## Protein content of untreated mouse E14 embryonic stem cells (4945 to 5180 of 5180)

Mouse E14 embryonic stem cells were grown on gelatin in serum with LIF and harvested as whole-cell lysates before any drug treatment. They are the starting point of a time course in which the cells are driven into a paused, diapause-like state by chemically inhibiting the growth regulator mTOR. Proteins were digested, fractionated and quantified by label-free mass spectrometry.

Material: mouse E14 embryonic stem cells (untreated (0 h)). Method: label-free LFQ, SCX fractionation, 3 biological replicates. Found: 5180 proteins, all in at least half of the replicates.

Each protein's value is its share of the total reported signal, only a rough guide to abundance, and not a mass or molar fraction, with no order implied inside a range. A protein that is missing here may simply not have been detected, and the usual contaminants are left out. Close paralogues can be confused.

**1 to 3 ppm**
Abcb10
Abcc1
Agap1
Ampd3
Arid3a
Arl14epl
Bet1
Bod1
Capn5
Caprin2
Casp9
Cbr4
Ccdc61
Ccdc77
Ccnd1
Cdk18
Cenpn
Cep68
Cep70
Chd6
Chfr
Ciz1
Coa6
Commd1
Cox19
Cst3
Cux1
Dcun1d4
Ddx43
Donson
Dtnb
Dysf
E2f6
Eif2ak3
Epc1
Erlec1
Evl
Exd2
Exoc6b
Fam204a
Fbp2
Fbxo11
Foxd3
Galnt1
Galnt2
Galt
Gm20939
Gm29394
Gnai3
H2-K1
Hacd3
Haus4
Hdac4
Hexa
Hip1r
Hrob
Ift122
Ift20
Ift88
Irgq
Keap1
Klc3
Klhl9
Kmt5c
Lhpp
Lsr
Mageh1
Mbd1
Med13l
Med26
Mfge8
Mnt
Mrpl32
Mtcl3
Mterf1a/Mterf1b
Mtfr2
Myrf
N4bp3
Nhej1
Nherf2
Nprl3
Otud6a
Pals1
Pcbd2
Pcif1
Pea15
Pfkfb2
Phka2
Phyh
Pi4k2b
Pi4kb
Pik3c2a
Pip4p2
Plekha8
Polr2m
Ppfibp2
Ppp1r12c
Pprc1
Pyroxd1
Uncharacterized protein C14orf93 homolog (Q8K2W9)
UPF0449 protein C19orf25 homolog (Q9D7E4)
Rab3a
Rad54b
Ranbp10
Rapgef2
Rhog
Ripk2
Rpp21
Rps6ka6
Sapcd2
Sec61a1/Sec61a2
Sestd1
Setd5
Setd6
Sil1
Smg9
Smyd2
Smyd4
Sox15
Spart
Src
Stambp
Stk11
Stx4
Syn1
Szrd1
Tatdn1
Tbc1d24
Tdrp
Tes
Tfap2c
Thap11
Tnrc6a
Tor1aip2
Trdmt1
Trmt13
Tstd3
Twnk
Vamp8
Wipf2
Zc3h7a
Zfp407
Zfp42
Zfp617
Zfp977
Znf652
Zyx

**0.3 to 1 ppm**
4930522L14Rik
Aif1l
Apbb1
Atg13
Birc2
Bmp2k
Cchcr1
Cdt1
Cep44
Chchd7
Chd9
Chmp1b1
Ckap2l
Coq7
Cry2
Cspp1
Dab2
Ddb2
Dhrs7
Eif2ak4
Elf1
Eola1
Ercc2
Fxyd6
Golga1
Gpsm2
Gtf2ird1
Gzf1
Hmg20a
Ift27
Ilrun
Lin28b
Map4k1
Mecp2
Med6
Mrpl48
Msantd4
Mtrr
Net1
Neurl4
Nfat5
Nfkb2
Otub2
Palb2
Pclaf
Pick1
Pimreg
Pip4k2c
Plscr1
Ppp1r11
Prdm15
Prx
Psmg4
UPF0461 protein C5orf24 homolog (Q80X32)
Rchy1
Rela
Rfwd3
Rmc1
Rnf115
Rpusd4
Rras2
Rsrp1
Rxra
Secisbp2l
Siva1
Slc25a19
Slc7a5
Slc9a1
Stt3a
Surf1
Talpid3
Taok3
Tbc1d22a
Terf2ip
Tfpt
Trabd
Traf6
Trerf1
Txnl4b
Usp3
Usp54
Vezf1
Wdr19
Zbtb1
Zbtb12
Zbtb17
Zcrb1
Zfyve26
Znf263